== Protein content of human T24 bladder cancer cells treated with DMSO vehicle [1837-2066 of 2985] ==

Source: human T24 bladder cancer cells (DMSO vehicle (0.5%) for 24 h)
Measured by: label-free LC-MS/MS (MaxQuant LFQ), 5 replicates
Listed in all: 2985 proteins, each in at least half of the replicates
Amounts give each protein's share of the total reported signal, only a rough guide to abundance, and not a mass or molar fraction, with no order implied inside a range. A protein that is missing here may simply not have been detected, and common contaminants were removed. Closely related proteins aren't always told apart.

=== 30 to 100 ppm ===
AASDHPPT (L-aminoadipate-semialdehyde dehydrogenase-phosphopantetheinyl transferase) [Q9NRN7]; ACP1 (Low molecular weight phosphotyrosine protein phosphatase) [P24666]; ADI1 (Acireductone dioxygenase) [Q9BV57]; ADPRS (ADP-ribosylhydrolase ARH3) [Q9NX46]; ADRM1 (Proteasomal ubiquitin receptor ADRM1) [Q16186]; ARFGAP1 (ADP-ribosylation factor GTPase-activating protein 1) [Q8N6T3]; ARL1 (ADP-ribosylation factor-like protein 1) [P40616]; ATG3 (Ubiquitin-like-conjugating enzyme ATG3) [Q9NT62]; ATP13A1 (Endoplasmic reticulum transmembrane helix translocase) [Q9HD20]; ATP6AP1 (V-type proton ATPase subunit S1) [Q15904]; CCDC134 (Coiled-coil domain-containing protein 134) [Q9H6E4].
CDC27 (Cell division cycle protein 27 homolog) [P30260]; CDCP1 (CUB domain-containing protein 1) [Q9H5V8]; CDK11A/CDK11B (Cyclin-dependent kinase 11A) [Q9UQ88]; CEP170 (Centrosomal protein of 170 kDa) [Q5SW79]; CFL2 (Cofilin-2) [Q9Y281]; CLPTM1 (Putative lipid scramblase CLPTM1) [O96005]; COL18A1 (Collagen alpha-1(XVIII) chain) [P39060]; CSK (Tyrosine-protein kinase CSK) [P41240]; CUL4A (Cullin-4A) [Q13619]; DDX52 (Probable ATP-dependent RNA helicase DDX52) [Q9Y2R4]; DENR (Density-regulated protein) [O43583].
DHX8 (ATP-dependent RNA helicase DHX8) [Q14562]; DIDO1 (Death-inducer obliterator 1) [Q9BTC0]; DNAJB12 (DnaJ homolog subfamily B member 12) [Q9NXW2]; DNAJC10 (DnaJ homolog subfamily C member 10) [Q8IXB1]; DNAJC11 (DnaJ homolog subfamily C member 11) [Q9NVH1]; ECHDC1 (Ethylmalonyl-CoA decarboxylase) [Q9NTX5]; ECI1 (Enoyl-CoA delta isomerase 1, mitochondrial) [P42126]; ECI2 (Enoyl-CoA delta isomerase 2) [O75521]; EGFR (Epidermal growth factor receptor) [P00533]; EMC3 (ER membrane protein complex subunit 3) [Q9P0I2]; FAM162A (Protein FAM162A) [Q96A26].
FLOT2 (Flotillin-2) [Q14254]; FN1 (Fibronectin) [P02751]; GIT1 (ARF GTPase-activating protein GIT1) [Q9Y2X7]; GTF2F1 (General transcription factor IIF subunit 1) [P35269]; HSP90AB4P (Putative heat shock protein HSP 90-beta 4) [Q58FF6]; LGALS3 (Galectin-3) [P17931]; LIMA1 (LIM domain and actin-binding protein 1) [Q9UHB6]; LSM8 (U6 snRNA-associated Sm-like protein LSm8) [O95777]; MAPK3 (Mitogen-activated protein kinase 3) [P27361]; MFF (Mitochondrial fission factor) [Q9GZY8]; MMS19 (MMS19 nucleotide excision repair protein homolog) [Q96T76].
MRPL46 (Large ribosomal subunit protein mL46) [Q9H2W6]; MRPS30 (Large ribosomal subunit protein mL65) [Q9NP92]; MYL1/MYL3 (Myosin light chain 1/3, skeletal muscle isoform) [P05976]; NDUFA6 (NADH dehydrogenase [ubiquinone] 1 alpha subcomplex subunit 6) [P56556]; NDUFB11 (NADH dehydrogenase [ubiquinone] 1 beta subcomplex subunit 11, mitochondrial) [Q9NX14]; NFS1 (Cysteine desulfurase) [Q9Y697]; NPC2 (NPC intracellular cholesterol transporter 2) [P61916]; NUF2 (Kinetochore protein Nuf2) [Q9BZD4]; OGA (Protein O-GlcNAcase) [O60502]; PALM2AKAP2 (PALM2-AKAP2 fusion protein) [Q9Y2D5]; PALS2 (Protein PALS2) [Q9NZW5].
PC (Pyruvate carboxylase, mitochondrial) [P11498]; PDIA5 (Protein disulfide-isomerase A5) [Q14554]; PLD3 (5'-3' exonuclease PLD3) [Q8IV08]; POLE3 (DNA polymerase epsilon subunit 3) [Q9NRF9]; POTEE/POTEF/POTEI (POTE ankyrin domain family member E) [Q6S8J3]; PPM1F (Protein phosphatase 1F) [P49593]; PPOX (Protoporphyrinogen oxidase) [P50336]; PPP1R13L (RelA-associated inhibitor) [Q8WUF5]; PPP3CA/PPP3CB/PPP3CC (Protein phosphatase 3 catalytic subunit alpha) [Q08209]; PPP4C (Serine/threonine-protein phosphatase 4 catalytic subunit) [P60510]; PRKACB/PRKACA (cAMP-dependent protein kinase catalytic subunit beta) [P22694].
PTK2 (Focal adhesion kinase 1) [Q05397]; PYCR3 (Pyrroline-5-carboxylate reductase 3) [Q53H96]; QTRT1 (Queuine tRNA-ribosyltransferase catalytic subunit 1) [Q9BXR0]; RAB34 (Ras-related protein Rab-34) [Q9BZG1]; RAE1 (mRNA export factor RAE1) [P78406]; RBM10 (RNA-binding protein 10) [P98175]; RCN2 (Reticulocalbin-2) [Q14257]; RNF213 (E3 ubiquitin-protein ligase RNF213) [Q63HN8]; RPP30 (Ribonuclease P protein subunit p30) [P78346]; RPS6KA3 (Ribosomal protein S6 kinase alpha-3) [P51812]; SCAF4 (SR-related and CTD-associated factor 4) [O95104].
SCD (Stearoyl-CoA desaturase) [O00767]; SIN3A (Paired amphipathic helix protein Sin3a) [Q96ST3]; SNRPC (U1 small nuclear ribonucleoprotein C) [P09234]; SRPK1 (SRSF protein kinase 1) [Q96SB4]; TAPBP (Tapasin) [O15533]; TMED2 (Transmembrane emp24 domain-containing protein 2) [Q15363]; TMX4 (Thioredoxin-related transmembrane protein 4) [Q9H1E5]; TRIOBP (TRIO and F-actin-binding protein) [Q9H2D6]; TSPAN3 (Tetraspanin-3) [O60637]; TTC1 (Tetratricopeptide repeat protein 1) [Q99614]; UBE2C (Ubiquitin-conjugating enzyme E2 C) [O00762].
UBE4A (Ubiquitin conjugation factor E4 A) [Q14139]; UQCRB (Cytochrome b-c1 complex subunit 7) [P14927]; ZFR (Zinc finger RNA-binding protein) [Q96KR1].

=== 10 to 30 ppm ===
ACAA1 (3-ketoacyl-CoA thiolase, peroxisomal) [P09110]; ACOX1 (Peroxisomal acyl-coenzyme A oxidase 1) [Q15067]; ACSL1 (Long-chain-fatty-acid--CoA ligase 1) [P33121]; ACSS1 (Acetyl-coenzyme A synthetase 2-like, mitochondrial) [Q9NUB1]; ANAPC7 (Anaphase-promoting complex subunit 7) [Q9UJX3]; ANLN (Anillin) [Q9NQW6]; APPL1 (DCC-interacting protein 13-alpha) [Q9UKG1]; ARFGEF1 (Brefeldin A-inhibited guanine nucleotide-exchange protein 1) [Q9Y6D6]; ARHGAP29 (Rho GTPase-activating protein 29) [Q52LW3]; ARID1A (AT-rich interactive domain-containing protein 1A) [O14497]; ARL3 (ADP-ribosylation factor-like protein 3) [P36405]; ARL6IP5 (PRA1 family protein 3) [O75915]; AXL (Tyrosine-protein kinase receptor UFO) [P30530]; B2M (Beta-2-microglobulin) [P61769]; BAZ1A (Bromodomain adjacent to zinc finger domain protein 1A) [Q9NRL2]; BCL2L1 (Bcl-2-like protein 1) [Q07817]; BYSL (Bystin) [Q13895]; CD2BP2 (CD2 antigen cytoplasmic tail-binding protein 2) [O95400]; CDK5 (Cyclin-dependent kinase 5) [Q00535]; CDK5RAP3 (CDK5 regulatory subunit-associated protein 3) [Q96JB5]; CDV3 (Protein CDV3 homolog) [Q9UKY7]; CHID1 (Chitinase domain-containing protein 1) [Q9BWS9]; CMAS (N-acylneuraminate cytidylyltransferase) [Q8NFW8]; COG8 (Conserved oligomeric Golgi complex subunit 8) [Q96MW5].
COL6A1 (Collagen alpha-1(VI) chain) [P12109]; COX7A2L (Cytochrome c oxidase subunit 7A2-like, mitochondrial) [O14548]; CRK (Adapter molecule crk) [P46108]; CRYZ (Quinone oxidoreductase) [Q08257]; CUL2 (Cullin-2) [Q13617]; DCBLD2 (Discoidin, CUB and LCCL domain-containing protein 2) [Q96PD2]; DDRGK1 (DDRGK domain-containing protein 1) [Q96HY6]; DNAJC5 (DnaJ homolog subfamily C member 5) [Q9H3Z4]; EEF1A2 (Elongation factor 1-alpha 2) [Q05639]; EIF4A2 (Eukaryotic initiation factor 4A-II) [Q14240]; EPS15L1 (Epidermal growth factor receptor substrate 15-like 1) [Q9UBC2]; ERGIC2 (Endoplasmic reticulum-Golgi intermediate compartment protein 2) [Q96RQ1]; EXOSC5 (Exosome complex component RRP46) [Q9NQT4]; EXOSC8 (Exosome complex component RRP43) [Q96B26]; FDFT1 (Squalene synthase) [P37268]; FKBP11 (Peptidyl-prolyl cis-trans isomerase FKBP11) [Q9NYL4]; FKBP15 (FK506-binding protein 15) [Q5T1M5]; FXR2 (RNA-binding protein FXR2) [P51116]; GIGYF2 (GRB10-interacting GYF protein 2) [Q6Y7W6]; GLYR1 (Cytokine-like nuclear factor N-PAC) [Q49A26]; GNB4 (Guanine nucleotide-binding protein subunit beta-4) [Q9HAV0]; GPAA1 (GPI-anchor transamidase component GPAA1) [O43292]; GPX8 (Probable glutathione peroxidase 8) [Q8TED1]; GTF3C4 (General transcription factor 3C polypeptide 4) [Q9UKN8].
HEATR1 (HEAT repeat-containing protein 1) [Q9H583]; HMGB3 (High mobility group protein B3) [O15347]; HNRNPH2 (Heterogeneous nuclear ribonucleoprotein H2) [P55795]; KANK2 (KN motif and ankyrin repeat domain-containing protein 2) [Q63ZY3]; KDM1A (Lysine-specific histone demethylase 1A) [O60341]; KIF23 (Kinesin-like protein KIF23) [Q02241]; LAMB1 (Laminin subunit beta-1) [P07942]; LARP4 (La-related protein 4) [Q71RC2]; LAS1L (Ribosomal biogenesis protein LAS1L) [Q9Y4W2]; LEO1 (RNA polymerase-associated protein LEO1) [Q8WVC0]; LSM6 (U6 snRNA-associated Sm-like protein LSm6) [P62312]; MAN2A1 (Alpha-mannosidase 2) [Q16706]; MAP1LC3B/MAP1LC3B2/MAP1LC3A (Microtubule-associated protein 1 light chain 3 beta) [Q9GZQ8]; MCCC1 (Methylcrotonoyl-CoA carboxylase subunit alpha, mitochondrial) [Q96RQ3]; MICAL2 ([F-actin]-monooxygenase MICAL2) [O94851]; MRPL1 (Large ribosomal subunit protein uL1m) [Q9BYD6]; MRPL45 (Large ribosomal subunit protein mL45) [Q9BRJ2]; MRPL47 (Large ribosomal subunit protein uL29m) [Q9HD33]; MRPL48 (Large ribosomal subunit protein mL48) [Q96GC5]; MRPL9 (Large ribosomal subunit protein bL9m) [Q9BYD2]; MTA1 (Metastasis-associated protein MTA1) [Q13330]; MTR (Methionine synthase) [Q99707]; NBN (Nibrin) [O60934]; NECTIN2 (Nectin-2) [Q92692].
NF2 (Merlin) [P35240]; NGDN (Neuroguidin) [Q8NEJ9]; NHLRC2 (NHL repeat-containing protein 2) [Q8NBF2]; NOC4L (Nucleolar complex protein 4 homolog) [Q9BVI4]; NPC1 (NPC intracellular cholesterol transporter 1) [O15118]; NRAS (GTPase NRas) [P01111]; NT5DC2 (5'-nucleotidase domain-containing protein 2) [Q9H857]; NXN (Nucleoredoxin) [Q6DKJ4]; OSBPL3 (Oxysterol-binding protein-related protein 3) [Q9H4L5]; PCF11 (Pre-mRNA cleavage complex 2 protein Pcf11) [O94913]; PCID2 (PCI domain-containing protein 2) [Q5JVF3]; PMM2 (Phosphomannomutase 2) [O15305]; PNO1 (RNA-binding protein PNO1) [Q9NRX1]; POLR1C (DNA-directed RNA polymerases I and III subunit RPAC1) [O15160]; POLR1G (DNA-directed RNA polymerase I subunit RPA34) [O15446]; POLR3C (DNA-directed RNA polymerase III subunit RPC3) [Q9BUI4]; PPID (Peptidyl-prolyl cis-trans isomerase D) [Q08752]; PPP1R8 (Nuclear inhibitor of protein phosphatase 1) [Q12972]; PPP2R1B (Serine/threonine-protein phosphatase 2A 65 kDa regulatory subunit A beta isoform) [P30154]; PPP4R3A/PPP4R3B (Serine/threonine-protein phosphatase 4 regulatory subunit 3A) [Q6IN85]; PRKAG1 (5'-AMP-activated protein kinase subunit gamma-1) [P54619]; RABGGTB (Geranylgeranyl transferase type-2 subunit beta) [P53611]; RABL3 (Rab-like protein 3) [Q5HYI8]; RBBP5 (Retinoblastoma-binding protein 5) [Q15291].
RBM42 (RNA-binding protein 42) [Q9BTD8]; RFT1 (Man(5)GlcNAc(2)-PP-dolichol translocation protein RFT1) [Q96AA3]; RNF40 (E3 ubiquitin-protein ligase BRE1B) [O75150]; ROCK2 (Rho-associated protein kinase 2) [O75116]; RPF2 (Ribosome production factor 2 homolog) [Q9H7B2]; RPLP1 (Large ribosomal subunit protein P1) [P05386]; RRS1 (Ribosome biogenesis regulatory protein homolog) [Q15050]; SAR1B (Small COPII coat GTPase SAR1B) [Q9Y6B6]; SCPEP1 (Retinoid-inducible serine carboxypeptidase) [Q9HB40]; SDF4 (45 kDa calcium-binding protein) [Q9BRK5]; SEC24A (Protein transport protein Sec24A) [O95486]; SEPHS1 (Selenide, water dikinase 1) [P49903]; SGPL1 (Sphingosine-1-phosphate lyase 1) [O95470]; SH3GL1/SH3GL2 (Endophilin-A2) [Q99961]; SLC4A1AP (Kanadaptin) [Q9BWU0]; SLC7A1 (High affinity cationic amino acid transporter 1) [P30825]; SMARCD2 (SWI/SNF-related matrix-associated actin-dependent regulator of chromatin subfamily D member 2) [Q92925]; SON (Protein SON) [P18583]; SRA1 (Steroid receptor RNA activator 1) [Q9HD15]; SRP9 (Signal recognition particle 9 kDa protein) [P49458]; STAM2 (Signal transducing adapter molecule 2) [O75886]; STK4 (Serine/threonine-protein kinase 4) [Q13043]; STT3B (Dolichyl-diphosphooligosaccharide--protein glycosyltransferase subunit STT3B) [Q8TCJ2]; STX12 (Syntaxin-12) [Q86Y82].
STXBP2 (Syntaxin-binding protein 2) [Q15833]; TIPRL (TIP41-like protein) [O75663]; TMEM70 (Transmembrane protein 70, mitochondrial) [Q9BUB7]; TOE1 (Target of EGR1 protein 1) [Q96GM8]; TOR1AIP2 (Torsin-1A-interacting protein 2) [Q8NFQ8]; TRMT61A (tRNA (adenine(58)-N(1))-methyltransferase catalytic subunit TRMT61A) [Q96FX7]; TSFM (Elongation factor Ts, mitochondrial) [P43897]; UBE2Z (Ubiquitin-conjugating enzyme E2 Z) [Q9H832]; UBL4A (Ubiquitin-like protein 4A) [P11441]; UBR5 (E3 ubiquitin-protein ligase UBR5) [O95071]; UBXN4 (UBX domain-containing protein 4) [Q92575]; UFC1 (Ubiquitin-fold modifier-conjugating enzyme 1) [Q9Y3C8]; UQCC2 (Ubiquinol-cytochrome c reductase complex assembly factor 2) [Q9BRT2]; VMA21 (Vacuolar ATPase assembly integral membrane protein VMA21) [Q3ZAQ7]; WDHD1 (WD repeat and HMG-box DNA-binding protein 1) [O75717]; WDR55 (WD repeat-containing protein 55) [Q9H6Y2]; WDR77 (Methylosome protein WDR77) [Q9BQA1]; ZC3H11A (Zinc finger CCCH domain-containing protein 11A) [O75152]; ZPR1 (Zinc finger protein ZPR1) [O75312].